Dmel\CG15141 (LD24839p), Drosophila melanogaster [Q9VJE3]

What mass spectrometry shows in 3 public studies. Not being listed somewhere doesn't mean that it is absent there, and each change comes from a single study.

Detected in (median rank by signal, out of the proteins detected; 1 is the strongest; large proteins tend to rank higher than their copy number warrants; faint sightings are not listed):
  embryo; #670 of 1600 (1 study)
  S2R+ cells; #2700 of 4200 (1 study)
  prepupa; #3700 of 6900 (1 study)

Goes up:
  Fl(2)d knockdown vs lacZ control knockdown, in Drosophila S2R+ cells: 1.8x (n=4)